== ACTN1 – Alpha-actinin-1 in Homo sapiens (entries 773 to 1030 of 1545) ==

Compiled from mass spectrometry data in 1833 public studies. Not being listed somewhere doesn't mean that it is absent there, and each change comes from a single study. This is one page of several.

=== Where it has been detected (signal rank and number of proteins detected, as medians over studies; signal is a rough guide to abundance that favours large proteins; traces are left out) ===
  differentiated neurons — rank 600 of 3200 (1 study)
  alveolar type 2 epithelial cells — rank 540 of 2600 (1 study)
  VL-17A cells — rank 840 of 6100 (1 study)
  intestinal organoid monolayers (Homo sapiens with microbial community) — rank 860 of 6300 (1 study)
  exocrine pancreas — rank 830 of 5800 (2 studies, 670 to 990)
  mobilized peripheral blood CD34+ cells — rank 1000 of 8300 (1 study)
  jejunal mucosa — rank 890 of 6400 (1 study)
  sweat — rank 340 of 920 (2 studies, 330 to 340)
  white matter — rank 500 of 2000 (6 studies, 120 to 910)
  dentate gyrus — rank 780 of 4900 (1 study)
  K562 cells — rank 870 of 6000 (22 studies, middle half 480 to 1100)
  lens — rank 340 of 880 (2 studies, 280 to 390)
  anterior lens capsule — rank 840 of 5500 (1 study)
  retina — rank 740 of 4100 (2 studies, 250 to 1200)
  Flp-In T-REx 293 cells — rank 1100 of 8300 (1 study)
  HEK293 cells — rank 860 of 5400 (51 studies, middle half 590 to 1100)
  prostate tumor xenograft — rank 450 of 1500 (1 study)
  iPSC-derived midbrain progenitor cells — rank 960 of 6700 (1 study)
  monocyte-derived mature dendritic cells (Homo sapiens with Human alphaherpesvirus 1) — rank 740 of 3900 (1 study)
  neural stem cell spheroids — rank 610 of 2600 (1 study)
  olfactory bulb — rank 650 of 3000 (2 studies, 430 to 880)
  iPSC-derived neuronal cells — rank 1000 of 7600 (1 study)
  HEK293T cells — rank 800 of 4500 (49 studies, middle half 520 to 1000)
  LNCaP-abl cells — rank 520 of 1900 (1 study)
  IMR-32 cells — rank 670 of 3200 (1 study)
  teratoma — rank 700 of 3400 (1 study)
  RS4;11 cells — rank 910 of 5800 (1 study)
  activated CD4+ T cells — rank 710 of 3400 (1 study)
  esophageal epithelium — rank 600 of 2500 (1 study)
  UMRC-2 cells — rank 590 of 2400 (1 study)
  blood serum — rank 290 of 570 (4 studies, 200 to 720)
  D283 Med cells — rank 1200 of 9600 (1 study)
  differentiated SH-SY5Y cells — rank 450 of 1300 (1 study)
  H1944 cells — rank 640 of 2700 (1 study)
  soleus muscle — rank 860 of 4700 (2 studies, 460 to 1300)
  maternal-fetal contact region — rank 440 of 1200 (1 study)
  kidney organoids — rank 790 of 3800 (2 studies, 780 to 790)
  endometrial organoids — rank 420 of 1100 (1 study)
  monocyte-derived mature dendritic cells (Homo sapiens with Human alphaherpesvirus 2) — rank 800 of 3900 (1 study)
  IGROV1 cells — rank 930 of 5200 (1 study)
  QBI-293 cells — rank 1100 of 7000 (1 study)
  786-O cells — rank 440 of 1100 (2 studies, 180 to 700)
  iPSC-derived cardioids — rank 930 of 4600 (1 study)
  OCI-AML2 cells — rank 1000 of 5200 (2 studies, 150 to 1800)
  sperm — rank 880 of 4000 (7 studies, 310 to 1300)
  monocyte-derived mature dendritic cells — rank 870 of 3900 (1 study)
  inner limiting membrane — rank 360 of 670 (1 study)
  HEK293T cells (Homo sapiens with Human immunodeficiency virus 1) — rank 420 of 890 (1 study)
  HEK293T cells (Homo sapiens with Severe acute respiratory syndrome coronavirus 2) — rank 1000 of 5200 (1 study)
  cerebellum — rank 860 of 3700 (5 studies, 610 to 1700)
  CHP-212 cells — rank 620 of 1900 (1 study)
  mature monocyte-derived dendritic cells (Homo sapiens with human herpesvirus 2) — rank 880 of 3800 (1 study)
  blood plasma — rank 330 of 530 (15 studies, middle half 200 to 360)
  synovial fluid — rank 320 of 490 (1 study)
  Caki-2 cells — rank 450 of 910 (1 study)
  H460 cells — rank 1000 of 4800 (2 studies, 330 to 1700)
  tear fluid — rank 780 of 2700 (6 studies, 210 to 1400)
  SK-N-BE(2)-C cells — rank 1000 of 4700 (1 study)
  right ventricle myocardium — rank 780 of 2600 (1 study)
  LNCaP cells — rank 1100 of 5000 (8 studies, middle half 760 to 1400)
  duodenum — rank 570 of 1300 (2 studies, 480 to 670)
  stratum corneum — rank 940 of 3500 (1 study)
  rectal cancer — rank 1000 of 4000 (1 study)
  RERF-LC-KJ cells — rank 910 of 3300 (1 study)
  midbrain organoids — rank 1100 of 4400 (2 studies, 460 to 1600)
  HepaRG cells — rank 750 of 2200 (3 studies, 380 to 760)
  OV231 cells — rank 1400 of 7200 (1 study)
  diffuse intrinsic pontine glioma cells — rank 930 of 3300 (1 study)
  ileal surface epithelium — rank 520 of 1100 (1 study)
  H9 embryonic stem cells — rank 1100 of 4600 (1 study)
  frontal lobe — rank 910 of 3000 (1 study)
  NP/inner annulus fibrosus — rank 530 of 990 (1 study)
  tear fluid and conjunctival cells — rank 560 of 1100 (1 study)
  mature monocyte-derived dendritic cells (Homo sapiens with human herpesvirus 1) — rank 1100 of 3800 (1 study)
  KM12 cells — rank 1300 of 5500 (2 studies, 220 to 2300)
  nucleus pulposus — rank 500 of 830 (1 study)
  SU-DIPGXIII cells — rank 900 of 2600 (1 study)
  lung airway cells — rank 680 of 1500 (1 study)
  HEK293 Flp-In cells — rank 1600 of 8400 (1 study)
  RT-112 cells — rank 900 of 2600 (2 studies, 18 to 1800)
  blastocyst — rank 1400 of 5800 (1 study)
  LUHMES cells — rank 1300 of 4700 (2 studies, 1100 to 1500)
  MKN45 cells — rank 940 of 2400 (1 study)
  ocular surface — rank 760 of 1600 (1 study)
  HCT-15 cells — rank 1500 of 5900 (2 studies, 640 to 2300)
  Flp-In 293 cells — rank 1700 of 7700 (1 study)
  LGG275 astrocytoma cells — rank 1400 of 5300 (1 study)
  inner annulus fibrosus — rank 610 of 970 (1 study)
  brainstem — rank 1300 of 4000 (1 study)
  Caki-1 cells — rank 830 of 1700 (2 studies, 560 to 1100)
  mature monocyte-derived dendritic cells — rank 1200 of 3800 (1 study)
  Huh7 cells (Homo sapiens with Zika virus) — rank 860 of 1800 (1 study)
  urine — rank 1000 of 2400 (3 studies, 640 to 1100)
  LP-1 cells — rank 2000 of 8100 (1 study)
  Huh7 cells (Homo sapiens with Poliovirus) — rank 920 of 1800 (1 study)
  hematopoietic stem cells — rank 1300 of 3500 (1 study)
  2-cell embryo — rank 1700 of 6100 (1 study)
  HMy2.C1R cells — rank 2000 of 7700 (1 study)
  germinal vesicle oocytes — rank 1800 of 6000 (1 study)
  CD8+ CAR-T cells — rank 1900 of 6400 (1 study)
  NCI-H929 cells — rank 2200 of 8500 (1 study)
  olfactory neuroepithelial cells — rank 1300 of 2900 (1 study)
  cerebellar cortex — rank 950 of 1500 (1 study)
  brain organoids (Homo sapiens with Oropouche virus) — rank 1800 of 5200 (1 study)
  AMO-1 cells — rank 1600 of 3900 (2 studies, 640 to 2500)
  HD-MB03 cells — rank 1700 of 4300 (2 studies, 1000 to 2400)
  OPM-2 cells — rank 2400 of 8100 (1 study)
  Huh7 cells (Homo sapiens with Dengue virus) — rank 1100 of 1800 (1 study)
  telencephalic organoids — rank 2000 of 5900 (1 study)
  amniotic fluid cells — rank 1200 of 1800 (3 studies, 240 to 1200)
  hippocampal graft (Homo sapiens with Mus musculus) — rank 2500 of 7600 (1 study)
  MOLT-4 cells — rank 2100 of 5600 (2 studies, 980 to 3300)
  CD4+ CAR-T cells — rank 2000 of 5100 (1 study)
  SupT1 cells — rank 1400 of 2300 (1 study)
  NCI-H660 cells — rank 2800 of 9500 (1 study)
  bone marrow plasma cells — rank 1600 of 2800 (1 study)
  ventricular zone — rank 1500 of 2600 (1 study)
  perirhinal cortex — rank 2100 of 4900 (1 study)
  iPSC-derived dopaminergic neurons — rank 3300 of 8800 (1 study)
  Purkinje cells — rank 2100 of 3400 (1 study)
  SeAx cells — rank 2200 of 3500 (1 study)
  entorhinal cortex — rank 2600 of 4800 (1 study)
  double-positive cells — rank 2900 of 5800 (1 study)
  MM.1S cells — rank 3200 of 5900 (3 studies, 93 to 5300)
  skin-derived mast cells — rank 2700 of 4100 (1 study)
  neurons — rank 3300 of 5800 (1 study)
  jejunal enterocytes — rank 3700 of 6200 (1 study)
  municipal wastewater influent (microbial community with Homo sapiens) — rank 4700 of 9000 (1 study)

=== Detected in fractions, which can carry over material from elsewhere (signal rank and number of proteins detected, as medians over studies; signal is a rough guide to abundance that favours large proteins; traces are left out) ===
  endothelial cells, soluble fraction — rank 5 of 530 (1 study)
  fibroblasts, cytosol — rank 18 of 6100 (1 study)
  fibroblasts, cytosol (Homo sapiens with Murine respirovirus) — rank 18 of 5900 (1 study)
  MRC-5 cells, membranes — rank 7 of 870 (1 study)
  engineered vascular tissue, soluble extract — rank 23 of 8100 (1 study)
  U2OS cells, microtubule-enriched residue — rank 14 of 2800 (1 study)
  HPDE H6c7 cells, culture medium — rank 6 of 510 (1 study)
  H1650 cells, culture medium — rank 8 of 730 (1 study)
  aorta, anion exchange early peak — rank 11 of 1200 (1 study)
  HCA2 fibroblasts, cytosol — rank 6 of 300 (1 study)
  aorta, anion exchange late peak — rank 13 of 1200 (1 study)
  myotubes, culture medium — rank 20 of 2500 (1 study)
  hemodialysis filter membrane eluate, eluate — rank 13 of 1000 (1 study)
  JEG-3 cells, extracellular vesicles (Homo sapiens with Zika virus) — rank 19 of 1600 (1 study)
  glioblastoma cells, culture medium — rank 23 of 2300 (2 studies, 17 to 29)
  HNSCC cell lines, culture medium — rank 27 of 3000 (1 study)
  SW1573 cells, culture medium — rank 16 of 970 (1 study)
  HPDE cells, culture medium — rank 23 of 2000 (1 study)
  neutrophils, cytosol — rank 17 of 980 (2 studies)
  leukocyte- and platelet-rich fibrin, culture medium — rank 17 of 900 (1 study)
  platelets, secretome — rank 25 of 1900 (1 study)
  H1703 cells, culture medium — rank 19 of 1100 (1 study)
  BJ fibroblasts, protein aggregates — rank 23 of 1500 (1 study)
  aorta, whole extract — rank 21 of 1200 (1 study)
  PC-3 cells, membranes — rank 41 of 4600 (1 study)
  HBEC34-KT cells, culture medium — rank 24 of 1400 (1 study)
  cerebral cortex, microvessels — rank 51 of 6100 (1 study)
  MDA-MB-231 cells, sheddome supernatant — rank 30 of 2100 (1 study)
  3D bone model, culture medium — rank 32 of 2300 (1 study)
  SW480 cells, extracellular vesicles — rank 28 of 1600 (2 studies, 9 to 48)
  HUVEC, culture medium — rank 41 of 3100 (1 study)
  IMR-90 cells, soluble fraction — rank 64 of 7100 (1 study)
  trophectoderm stem cells, nanovesicles — rank 35 of 2100 (1 study)
  lung cancer cell lines, culture medium — rank 50 of 4100 (1 study)
  stem cells from human exfoliated deciduous teeth, culture medium — rank 36 of 2100 (1 study)
  IMR-90 cells, culture medium — rank 13 of 270 (1 study)
  nasal epithelial cells, mucus — rank 50 of 4000 (1 study)
  fibroblasts, nucleus — rank 66 of 6600 (1 study)
  fibroblasts, nucleus (Homo sapiens with Murine respirovirus) — rank 67 of 6600 (1 study)
  vascular smooth muscle cells, extracellular matrix — rank 18 of 480 (1 study)
  dental pulp stem cells, culture medium — rank 40 of 2300 (1 study)
  iPSC-derived astrocytes, extracellular vesicles — rank 51 of 3600 (1 study)
  trophectoderm stem cells, extracellular vesicles — rank 41 of 2300 (1 study)
  JEG-3 cells, extracellular vesicles — rank 35 of 1600 (1 study)
  mesenchymal stem cells, culture medium — rank 27 of 950 (1 study)
  H2228 cells, culture medium — rank 32 of 1300 (1 study)
  keratinocytes, culture medium — rank 36 of 1600 (1 study)
  keratinocytes, integrin adhesion complexes — rank 34 of 1500 (1 study)
  cancer-associated fibroblasts, culture medium — rank 42 of 2300 (2 studies, 36 to 49)
  aorta, heparin cation exchange peak — rank 39 of 1900 (1 study)
  SiHa cells, cytoplasm — rank 42 of 2200 (1 study)
  blood vessel organoids, secretome — rank 21 of 510 (1 study)
  iPSC-derived astrocytes, extracellular vesicles (Homo sapiens with JC polyomavirus) — rank 58 of 3600 (1 study)
  OVCAR-8 cells, cell surface — rank 35 of 1300 (1 study)
  MDA-MB-468 cells, culture medium — rank 50 of 2400 (1 study)
  atherosclerotic plaque, culture medium — rank 22 of 470 (1 study)
  LS1034 cells, culture medium — rank 77 of 5700 (1 study)
  pancreatic stellate cells, culture medium — rank 47 of 2100 (1 study)
  DiFi cells, supermeres — rank 34 of 1100 (2 studies, 10 to 58)
  SW480 cells, culture medium — rank 62 of 3700 (2 studies, 41 to 84)
  lung microvascular endothelial cells, culture medium — rank 18 of 300 (1 study)
  dermal fibroblasts, culture medium — rank 41 of 1500 (2 studies, 15 to 67)
  RKO cells, culture medium — rank 51 of 2200 (1 study)
  bronchial epithelial cells, mucus — rank 69 of 4000 (1 study)
  fibroblasts, organelles (Homo sapiens with Murine respirovirus) — rank 91 of 6700 (1 study)
  apoptotic bodies, extracellular vesicles — rank 54 of 2200 (1 study)
  ASC52telo cells, extracellular vesicles — rank 70 of 3700 (1 study)
  glioblastoma cells, mitochondria-associated membranes — rank 100 of 7500 (1 study)
  U2OS cells, mitochondrial membranes — rank 72 of 3600 (1 study)
  HIPEC cells, extracellular vesicles (Homo sapiens with Human betaherpesvirus 5) — rank 58 of 2300 (1 study)
  brain microvascular endothelial cells, culture medium — rank 50 of 1700 (1 study)
  foreskin fibroblasts, cytoplasm — rank 94 of 5900 (1 study)
  MDA-MB-231 cells, culture medium — rank 64 of 2700 (3 studies, 34 to 68)
  platelets, extracellular vesicles — rank 30 of 570 (2 studies, 9 to 51)
  bronchoalveolar lavage fluid, depleted of abundant proteins — rank 53 of 1700 (1 study)
  fibroblasts, organelles — rank 110 of 6700 (1 study)
  H522 cells, culture medium — rank 46 of 1300 (1 study)
  mesenchymal stromal cells, extracellular vesicles — rank 61 of 2200 (1 study)
  HIPEC cells, extracellular vesicles — rank 62 of 2200 (1 study)
  virions (Human betaherpesvirus 5 with Homo sapiens) — rank 63 of 2300 (2 studies, 52 to 74)
  MCF7 cells, membrane and organelle fraction — rank 57 of 1800 (1 study)
  A431 cells, culture medium — rank 46 of 1100 (1 study)
  bone marrow mesenchymal stromal cells, culture medium — rank 48 of 1100 (2 studies, 32 to 63)
  adipocytes, culture medium — rank 57 of 1600 (1 study)
  angular gyrus, Sarkosyl-soluble fraction — rank 94 of 4000 (1 study)
  HS-5 cells, culture medium — rank 65 of 1900 (1 study)
  H69AR cells, membranes — rank 43 of 830 (1 study)
  trophectoderm stem cells, cell surface — rank 48 of 1000 (1 study)
  pancreatic ductal adenocarcinoma cells, secretome — rank 86 of 3100 (1 study)
  colorectal cancer cell lines, culture medium — rank 99 of 4100 (1 study)
  SUIT-2 cells, culture medium — rank 68 of 1900 (1 study)
  endometrial stromal cells, culture medium — rank 39 of 620 (1 study)
  WI-26 fibroblasts, culture medium — rank 71 of 2000 (1 study)
  engineered vascular tissue, ECM-enriched extract (guanidine) — rank 140 of 7800 (1 study)
  THP-1 cells, culture medium — rank 73 of 2000 (1 study)
  mesenchymal progenitors, culture medium — rank 23 of 190 (1 study)
  adipose-derived stem cells, culture medium — rank 45 of 700 (1 study)
  monocyte-derived macrophages, culture medium — rank 52 of 930 (1 study)
  pancreatic cancer cell lines, culture medium — rank 96 of 2900 (2 studies, 79 to 110)
  cerebral cortex, synaptoneurosomes — rank 130 of 5400 (1 study)
  angular gyrus, sarkosyl-insoluble fraction — rank 160 of 7500 (1 study)
  pancreatic cancer cell lines, cell surface — rank 110 of 3600 (1 study)
  SH-SY5Y cells, mitochondria — rank 99 of 3000 (1 study)
  U2OS cells, chromatin — rank 120 of 4400 (2 studies, 18 to 220)
  MIA PaCa-2 cells, soluble fraction — rank 82 of 2000 (1 study)
  PC-3 cells, extracellular vesicles — rank 89 of 2300 (2 studies, 39 to 140)
  fibroblasts, culture medium — rank 43 of 510 (2 studies, 28 to 58)
  dermis, salt-extractable matrix — rank 49 of 640 (1 study)
  RPE-1 cells, cell-derived extracellular matrix — rank 68 of 1200 (1 study)
  induced pluripotent stem cells, culture medium — rank 79 of 1600 (1 study)
  MDA-MB-231 cells, cytosol — rank 130 of 4200 (1 study)
  PANC-1 cells, extracellular vesicles — rank 100 of 2500 (1 study)
  PANC-1 cells, culture medium — rank 83 of 1600 (3 studies, 67 to 210)
  K562 cells, lysosomal insoluble fraction — rank 130 of 3600 (1 study)
  dermal fibroblasts, microfibrils — rank 37 of 270 (1 study)
  pancreatic cancer cell lines, nucleus — rank 120 of 2800 (1 study)
  LN-308 cells, culture medium — rank 74 of 1100 (1 study)
  RPE-1 cells, culture medium — rank 38 of 270 (2 studies, 29 to 46)
  salivary pellicle, 3-min pellicle — rank 48 of 440 (1 study)
  HCT116 cells, cytoplasm — rank 130 of 3000 (2 studies, 94 to 160)
  MDA-MB-231 cells, cell surface — rank 49 of 450 (1 study)
  HF-TERT fibroblasts, cell surface (Homo sapiens with human cytomegalovirus) — rank 98 of 1700 (1 study)
  blood plasma, extracellular vesicles — rank 74 of 930 (9 studies, middle half 64 to 160)
  HCT116 cells, culture medium — rank 120 of 2400 (2 studies, 100 to 140)
  CD4+ T cells, cell surface — rank 50 of 420 (1 study)
  amniotic epithelial cells, culture medium — rank 73 of 890 (1 study)
  N/TERT keratinocytes, cell surface — rank 130 of 2800 (1 study)
  adipose-derived mesenchymal stromal cells, culture medium — rank 72 of 870 (4 studies, 47 to 200)
  vascular smooth muscle cells, extracellular vesicles — rank 120 of 2300 (2 studies, 46 to 190)
  bone marrow mesenchymal stem cells, culture medium — rank 69 of 760 (2 studies, 10 to 130)